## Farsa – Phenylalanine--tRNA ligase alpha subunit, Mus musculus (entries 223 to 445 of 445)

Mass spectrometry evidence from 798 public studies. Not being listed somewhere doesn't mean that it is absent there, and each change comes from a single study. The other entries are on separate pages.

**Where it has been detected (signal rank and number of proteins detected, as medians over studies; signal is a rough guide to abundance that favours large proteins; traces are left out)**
• cerebellum | no. 1500 of 5500 (9 studies, middle half 1100 to 1900)
• cardiac endothelial cells | no. 930 of 2100 (1 study)
• colon crypt stem cells | no. 810 of 1600 (1 study)
• mesangial cells | no. 1200 of 3500 (1 study)
• Hepa 1-6 cells | no. 1600 of 6100 (2 studies, 1500 to 1600)
• visceral adipose tissue | no. 1900 of 8700 (1 study)
• paw skin | no. 1700 of 6900 (2 studies)
• hippocampus | no. 1300 of 4200 (43 studies, middle half 1000 to 1500)
• cecum | no. 1300 of 4200 (1 study)
• subcutaneous white adipose tissue | no. 1600 of 6100 (3 studies, 1600 to 1800)
• hematopoietic stem cells | no. 810 of 1500 (3 studies, 560 to 970)
• podocytes | no. 1500 of 5500 (2 studies, 1100 to 2000)
• lineage-negative bone marrow cells | no. 1300 of 4000 (1 study)
• brown adipose tissue | no. 1400 of 4300 (11 studies, middle half 1100 to 1600)
• right atrium | no. 1600 of 5500 (2 studies, 1400 to 1700)
• colon absorptive progenitor cells | no. 850 of 1600 (1 study)
• lymph node fibroblastic reticular cells | no. 1100 of 2800 (1 study)
• prefrontal cortex | no. 1600 of 5600 (4 studies, 1100 to 2100)
• pelvis | no. 1600 of 6100 (1 study)
• colon | no. 1200 of 3300 (12 studies, middle half 1100 to 1500)
• gastrocnemius muscle | no. 1200 of 3400 (5 studies, 460 to 1400)
• heart infarct border zone | no. 1100 of 2900 (1 study)
• spinal cord | no. 1200 of 3300 (5 studies, 340 to 1500)
• adipose tissue | no. 1700 of 6500 (1 study)
• lung | no. 1600 of 5700 (19 studies, middle half 1300 to 1900)
• skin | no. 1600 of 5500 (2 studies)
• brain | no. 1400 of 4400 (44 studies, middle half 1100 to 1800)
• medial prefrontal cortex | no. 1100 of 2400 (1 study)
• colon epithelium (Mus musculus with Citrobacter rodentium) | no. 1700 of 6300 (1 study)
• peripheral nerve | no. 1200 of 2900 (1 study)
• cortex | no. 1400 of 4200 (3 studies, 1200 to 3000)
• mixed forebrain culture | no. 1300 of 3300 (1 study)
• nucleus accumbens | no. 1300 of 3600 (2 studies, 1200 to 1400)
• extensor digitorum longus muscle | no. 1300 of 3400 (2 studies, 1100 to 1500)
• subcutaneous adipose tissue | no. 2100 of 8700 (1 study)
• Hoxb8-derived macrophages | no. 1400 of 4300 (1 study)
• colon (Mus musculus with Citrobacter rodentium) | no. 1500 of 4700 (1 study)
• lung tumor-derived cells | no. 950 of 1800 (1 study)
• sperm | no. 1500 of 4600 (2 studies, 1400 to 1700)
• cochlea | no. 870 of 1500 (1 study)
• colon secretory progenitor cells | no. 770 of 1100 (1 study)
• C2C12 myotubes | no. 1400 of 3700 (4 studies, 550 to 1800)
• Y1 cells | no. 1300 of 3400 (1 study)
• glomerulus | no. 1500 of 4200 (5 studies, 1100 to 1800)
• colon enterocytes | no. 890 of 1500 (1 study)
• soleus muscle | no. 1600 of 4900 (4 studies, 1400 to 2100)
• bone marrow inflammatory monocytes | no. 1900 of 6700 (1 study)
• forebrain | no. 1600 of 4700 (2 studies, 1200 to 1900)
• splenic CD4+ T cells | no. 960 of 1700 (1 study)
• primary hepatocytes | no. 1600 of 4900 (2 studies, 1300 to 2000)
• dorsal root ganglion macrophages | no. 1000 of 1900 (1 study)
• 1-cell embryo | no. 1200 of 2500 (1 study)
• LSK hematopoietic stem and progenitor cells | no. 940 of 1500 (1 study)
• peritoneal mast cells | no. 1600 of 4700 (1 study)
• muscle-tendon junction | no. 1400 of 3400 (1 study)
• bone marrow-derived macrophages (Mus musculus with Mycobacterium avium) | no. 1100 of 2100 (1 study)
• right ventricle | no. 1700 of 4900 (3 studies, 1400 to 2100)
• tendon | no. 1500 of 3600 (1 study)
• Purkinje cells | no. 1300 of 2600 (1 study)
• intestinal epithelial cells | no. 2100 of 7300 (1 study)
• motor cortex | no. 1100 of 2100 (1 study)
• skeletal muscle | no. 1400 of 3500 (14 studies, middle half 1200 to 1500)
• aorta | no. 1600 of 4400 (3 studies, 680 to 1900)
• oocytes | no. 1500 of 3700 (3 studies, 1200 to 1900)
• ventral tegmental area | no. 1400 of 3200 (1 study)
• full-grown oocytes | no. 1400 of 3200 (2 studies)
• left ventricle | no. 1700 of 4800 (5 studies, 1000 to 2200)
• kidney cortex | no. 1100 of 1800 (1 study)
• corpus callosum | no. 1800 of 5100 (2 studies, 1300 to 2400)
• brainstem | no. 1800 of 5000 (2 studies, 1300 to 2300)
• induced regulatory T cells | no. 1600 of 3800 (1 study)
• 2-cell embryo | no. 1200 of 2200 (1 study)
• TtT/GF cells | no. 1100 of 2000 (1 study)
• intestinal crypts | no. 1600 of 3800 (2 studies, 820 to 2400)
• heart | no. 1700 of 4000 (28 studies, middle half 1400 to 1900)
• monocytic MDSCs | no. 1100 of 1900 (1 study)
• tibialis anterior muscle | no. 1300 of 2500 (2 studies, 1200 to 1400)
• oocytes and preimplantation embryos | no. 1300 of 2600 (1 study)
• GT1-7 cells | no. 1600 of 3700 (1 study)
• calvaria | no. 1900 of 4600 (1 study)
• cortical GFP-negative cells | no. 1700 of 3900 (2 studies, 1400 to 2100)
• synovial fluid cells | no. 1600 of 3100 (1 study)
• quadriceps muscle | no. 1600 of 3100 (3 studies, 970 to 1700)
• astrocytes | no. 2300 of 6800 (2 studies, 1900 to 2800)
• blood plasma | no. 1400 of 2400 (1 study)
• lung neutrophils | no. 1800 of 4000 (2 studies, 1300 to 2300)
• aortic arch | no. 1300 of 1900 (2 studies, 1100 to 1500)
• flexor digitorum brevis muscle | no. 1200 of 1700 (1 study)
• small intestine epithelium | no. 1900 of 4200 (2 studies, 1600 to 2100)
• glomeruli | no. 2900 of 9700 (1 study)
• skeletal muscle fibers | no. 1300 of 1800 (1 study)
• liver sinusoidal endothelial cells | no. 2400 of 6500 (1 study)
• circle of Willis | no. 1900 of 4000 (1 study)
• kidney abscess (Mus musculus with Staphylococcus aureus) | no. 1400 of 2100 (1 study)
• sciatic nerve | no. 2300 of 5500 (6 studies, 1400 to 3000)
• blood myeloid cells | no. 2400 of 6000 (1 study)
• renal proximal tubule cells | no. 1400 of 2000 (1 study)
• aortic root | no. 1600 of 2400 (1 study)
• blood basophils | no. 2000 of 3700 (1 study)
• rectus femoris muscle | no. 1700 of 2700 (1 study)
• bone marrow neutrophils | no. 2200 of 4000 (3 studies, 1000 to 2400)
• saliva | no. 1800 of 2700 (1 study)
• hippocampal graft (Homo sapiens with Mus musculus) | no. 3900 of 7600 (1 study)

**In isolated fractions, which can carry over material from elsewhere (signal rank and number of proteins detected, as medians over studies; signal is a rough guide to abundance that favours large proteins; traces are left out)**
• J774 macrophages, light membranes | no. 45 of 3100 (1 study)
• brain endothelial cells, extracellular vesicles | no. 230 of 4900 (1 study)
• RAW264.7 osteoclast-like cells, extracellular vesicles | no. 84 of 610 (1 study)
• frontal cortex, synaptosomes | no. 280 of 3000 (1 study)
• embryonic stem cells, nucleus | no. 330 of 4200 (3 studies, 170 to 620)
• retina photoreceptor segments, photoreceptor segments | no. 300 of 3000 (1 study)
• liver, extracellular vesicles | no. 220 of 1400 (1 study)
• liver, nuclear extract | no. 540 of 6500 (1 study)
• embryonic fibroblasts, chromatin gradient fraction 4 | no. 300 of 1900 (1 study)
• retina, membranes | no. 450 of 4200 (1 study)
• heart left ventricle, soluble fraction | no. 490 of 3800 (1 study)
• MIN6 cells, extracellular vesicles | no. 260 of 1100 (1 study)
• cortical neuron soma, soma | no. 620 of 5800 (1 study)
• cortical neurons, membranes | no. 380 of 1900 (1 study)
• kidney, nuclear extract | no. 740 of 7200 (1 study)
• stem cells, chromatin | no. 580 of 4300 (1 study)
• bone marrow, cytoplasm | no. 770 of 7300 (1 study)
• embryonic stem cells, cytosol | no. 530 of 3300 (1 study)
• pachytene/diplotene/diakinesis spermatocytes, chromatin | no. 420 of 2000 (1 study)
• embryonic stem cells, nuclear extract | no. 560 of 3200 (2 studies, 330 to 790)
• iKras PDAC cells, RNA-bound proteins (OOPS interface) | no. 480 of 2200 (1 study)
• C2C12 cells, cytoplasm | no. 900 of 6900 (1 study)
• pancreas, soluble fraction | no. 710 of 4000 (1 study)
• primary myoblasts, cytoplasm | no. 700 of 3800 (1 study)
• cerebral cortex, cytosol | no. 1000 of 8200 (1 study)
• retina outer nuclear layer, outer nuclear layer | no. 640 of 3200 (1 study)
• iKras PDAC cells, OOPS organic phase | no. 590 of 2600 (1 study)
• hippocampus, cytosol | no. 1000 of 7800 (1 study)
• MH-S cells, extracellular vesicles | no. 760 of 4300 (1 study)
• Engelbreth-Holm-Swarm sarcoma, extracellular matrix | no. 470 of 1600 (1 study)
• liver, post-nuclear supernatant | no. 720 of 3800 (1 study)
• liver, cytoplasm | no. 970 of 6600 (1 study)
• mesothelial cells, cytosol | no. 830 of 4200 (1 study)
• inferior colliculus, synaptosome-enriched P2 fraction | no. 880 of 4700 (1 study)
• embryonic fibroblasts, chromatin gradient fraction 2 | no. 570 of 1900 (1 study)
• neocortex, 80S ribosomes | no. 620 of 2200 (1 study)
• induced regulatory T cells, cell surface | no. 640 of 2400 (1 study)
• E0771 LM2 cells, plasma membrane | no. 790 of 3300 (1 study)
• brain, pericentric heterochromatin | no. 740 of 2800 (1 study)
• small intestinal epithelial cells, cytosol | no. 980 of 4900 (1 study)
• dermal microvascular endothelial cells, extracellular vesicles | no. 840 of 3300 (1 study)
• T-cell blasts, exosomes | no. 860 of 3500 (1 study)
• lung, nuclear extract | no. 1300 of 7400 (1 study)
• embryonic fibroblasts, membranes | no. 930 of 3700 (1 study)
• brain, membranes | no. 980 of 3900 (1 study)
• hepatic stellate cells, cytosol | no. 900 of 3100 (1 study)
• epiblast stem cells, chromatin | no. 1000 of 4000 (1 study)
• hippocampus, synaptosomes | no. 1300 of 5600 (2 studies, 920 to 1600)
• liver, membranes | no. 1000 of 3500 (1 study)
• mesothelial cells, membranes | no. 1400 of 6000 (1 study)
• embryonic stem cells, chromatin | no. 1800 of 7900 (1 study)
• pluripotent stem cells, chromatin | no. 1600 of 5600 (1 study)
• brain microvessels, microvascular fragments | no. 2000 of 9100 (1 study)
• cerebral cortex, synaptosomes | no. 1900 of 8100 (1 study)
• gonadal white adipocytes, culture medium | no. 1800 of 6900 (1 study)
• bone marrow, membranes | no. 2200 of 8500 (1 study)

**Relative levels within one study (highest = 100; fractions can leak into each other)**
• blastocyst 100, morula 58, 4-cell embryo 31, 8-cell embryo 27, down to germinal vesicle oocytes 5
• liver 100, kidney 69, brain 54
• thymus 100, spleen 89, lung 25
• blastocyst 100, morula 84, 8-cell embryo 78, 4-cell embryo 53, down to late 1-cell embryo 47
• small intestine 100, bone marrow 61, spleen 60, large intestine 39, down to lung 23
• dorsal root ganglion 100, paw skin 41, sciatic nerve 32, dorsal spinal cord 30
• fractions of neural stem cells: cytosol 100, whole 66, nucleus 26
• fractions of 4T1 cells: 2800 g pellet 100, large extracellular vesicles 65, small extracellular vesicles 63, blebbisomes 26, down to motile vesicles 5

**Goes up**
• trametinib plus nintedanib (3 days) vs untreated, in secreted proteins in concentrated culture supernatant of mouse 9091 pancreatic cancer cells: 2.5-fold (n=3)
• trametinib plus nintedanib (7 days) vs untreated, in secreted proteins in concentrated culture supernatant of mouse 9091 pancreatic cancer cells: 2.7-fold (n=3)
• blastocyst vs full-grown oocyte, in blastocysts from C57BL/6J female x PWK/PhJ male mice, cultured in vitro from 8-cell embryos vs full-grown oocytes of C57BL/6J female mice: 2.5-fold (n=2)
• C. rodentium-attached vs non-attached cells, wild-type infection at 6 dpi, in EpCAM+ colonic epithelial cells sorted from distal colon of C57BL/6 mice: 1.7-fold (n=3)
• C. rodentium-attached vs non-attached cells, CRM12 infection at 6 dpi, in EpCAM+ colonic epithelial cells sorted from distal colon of C57BL/6 mice: 1.5-fold (n=3)
• RAPIDASH eluate vs sucrose cushion pellet, in ribosome-associated proteins enriched by RAPIDASH from mouse E14 embryonic stem cells vs ribosome-containing sucrose cushion pellet from mouse E14 embryonic stem cells: 1.6-fold (n=3)
• 8 weeks high-fat diet vs 8 weeks regular chow, in epididymal visceral white adipose tissue of mice: 2.5-fold (n=5)
• 4 weeks high-fat diet then 4 weeks chow vs 8 weeks regular chow, in epididymal visceral white adipose tissue of mice: 1.9-fold (n=5)
• Rbm20 P635L knock-in vs wild type, in NP-40 soluble fraction of left ventricles of 14-17 week old mice: 1.3-fold (n=6)
• Ndufs4 knockout vs non-targeting control, in allograft tumors of mouse melanoma cells grown in C57BL/6 mice: 1.4-fold (n=4)
• 8F mini-oocytes (day 21) vs in vivo fully grown oocytes, in oocyte-like cells (mini-oocytes) induced in culture from mouse embryonic stem cells vs fully grown oocytes collected from ovaries of mice: 1.6-fold (n=3)
• 24 h 2D culture of primary hepatocytes vs whole liver, in primary hepatocytes isolated from liver of adult male C57BL/6NTac mice and 2D-cultured vs liver of adult male C57BL/6NTac mice: 3.5-fold (n=8)
• Mfn2 knockout vs control, at 8 weeks, in YFP-high sorted Purkinje neurons of mice: 1.7-fold (n=3)
• Tmem232 knockout vs wild type, in sperm from the cauda epididymis of 8-week-old male mice: 1.6-fold (n=3)
• cold (5 °C) vs thermoneutral (30 °C), 3 weeks, in subcutaneous white adipose tissue of male C57BL/6J mice: 1.6-fold (n=5)

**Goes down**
• Compound 27 Elovl1 inhibitor (7 days) vs vehicle, in membrane fraction of bone marrow cells from INR leukemic mice co-cultured with bone marrow endothelial cells: 2.1-fold (n=3)
• 3 months vs 1 month old, wild type, in crude synaptic vesicle fraction from brains of mice: 1.8-fold (n=3)
• high-fat diet vs normal chow diet, in interscapular brown adipose tissue of mice: 1.5-fold (n=4)
• 12 weeks high-fat diet vs chow diet, in wild type, in brown adipose tissue of mice: 1.3-fold (n=4)
• CYLD-deficient vs wild-type, day 4 of reprogramming, in mouse embryonic fibroblasts and early iPSC colonies during reprogramming with Yamanaka factors: 1.6-fold (n=3)
• COX10 knockout vs wild type, in gastrocnemius muscle of adult male mice: 1.7-fold (n=3)
• CCl4 vs olive oil control, in liver of male C57BL/6 mice: 1.4-fold (n=3)
• valinomycin with oleic acid vs valinomycin alone, in mouse NIH-3T3 fibroblasts: 1.7-fold (n=3)
• postnatal day 5 vs day 2, in oocytes isolated from mouse ovaries: 2-fold (n=6)
• Maea conditional knockout (Vav1-Cre) vs wild type, in sorted blood reticulocytes of mice: 1.5-fold (n=2)
• Pkp2 conditional knockout vs control, in right ventricle of mice: 1.3-fold (n=5)
• Mov10l1 conditional knockout vs littermate control, in testes of adult mice: 2.7-fold (n=5)

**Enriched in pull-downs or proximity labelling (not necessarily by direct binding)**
• anti-EZH2 pull-down vs IgG control, in immunoprecipitates from the cytoplasmic fraction of mouse B16 melanoma cells: quantified only in EZH2 IP (n=3)
• Myc-BirA*-TRIM9 deltaRING pull-down vs Myc-BirA* alone, in streptavidin pull-downs of biotinylated proteins from cultured mouse embryonic cortical neurons: 3.5-fold (n=2)
• TBK1 pull-down vs GFP alone, in affinity pull-downs from cultured mouse cells: 2.5-fold (n=8)
• TUBA4A pull-down vs GFP alone, in affinity pull-downs from cultured mouse cells: 2.6-fold (n=8)
• GR ChIP vs IgG ChIP, low-fat diet, in anti-GR chromatin pull-downs from liver of mice on a low-fat diet vs anti-IgG chromatin pull-downs from liver of mice on a low-fat diet: quantified only in LF GR (n=3)
• GR ChIP vs IgG ChIP, high-fat diet, in anti-GR chromatin pull-downs from liver of mice on a high-fat diet vs anti-IgG chromatin pull-downs from liver of mice on a high-fat diet: 13-fold (n=3)
• anti-ARGLU1 pull-down vs IgG, both vehicle-treated, in RIME antibody pull-downs from mouse Neuro-2a cells: 3.5-fold (n=2)
• FLAG-Trnp1 pull-down vs untagged Trnp1 control, in anti-FLAG pull-downs from nuclear extracts of mouse P19 cells expressing Trnp1: 3-fold (n=3)
• B2 SINE 5' fragment RNA pull-down vs biotin-only pull-down, in sciatic nerve axoplasm of mice, pulled down with biotinylated RNA: 2.9-fold (n=3)
• B2 SINE 3' fragment RNA pull-down vs biotin-only pull-down, in sciatic nerve axoplasm of mice, pulled down with biotinylated RNA: 2.6-fold (n=3)
• Flag-EZH2 pull-down vs untagged control, in anti-FLAG pull-downs from testis nuclear extracts of adult mice: quantified only in EZH2-Flag (n=2)

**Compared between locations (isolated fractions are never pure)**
• MoVes vs small EVs, in extracellular vesicles from mouse 4T1 breast cancer cells: 10-fold lower (n=3)
• MoVes vs large EVs, in extracellular vesicles from mouse 4T1 breast cancer cells: 14-fold lower (n=3)
• brain capillary fraction vs whole brain lysate, in Mus musculus: 2.2-fold lower (n=4)
• cerebellum vs hippocampus, males, in Mus musculus synaptic membranes: 1.6-fold higher (n=4)
• dorsal spinal cord vs dorsal root ganglia, in Mus musculus: 3.3-fold lower (n=6)
• kidney vs brain, in Mus musculus: 1.3-fold higher (n=2)
• kidney vs liver, ZT10, in Mus musculus nuclear extract: 1.9-fold lower (n=3)
• liver vs brain, in Mus musculus: 1.8-fold higher (n=2)
• liver vs brain, in Mus musculus: 1.7-fold higher (n=2)
• lung vs kidney, in Mus musculus: quantified only in lung (n=3)
• lung vs liver, ZT7, in Mus musculus nuclear extract: 3.2-fold lower (n=3)
• lung vs liver, ZT10, in Mus musculus nuclear extract: 2.9-fold lower (n=3)
• nucleus vs whole cell input, in mouse neural stem cells: 2.4-fold lower (n=4)
• nucleus vs cytosol, in mouse neural stem cells: 3.7-fold lower (n=4)
• outer nuclear layer vs photoreceptor segments, in control mice, in Mus musculus: 2.7-fold lower (n=6)
• TIS vs parental cell lysate, in Mus musculus T-cell blasts: 3.3-fold lower (n=3)
• exosomes vs parental cell lysate, in Mus musculus T-cell blasts: 6.7-fold lower (n=3)
• TIS vs parental cell lysate, in Mus musculus T-cell blasts: 5.1-fold lower (n=3)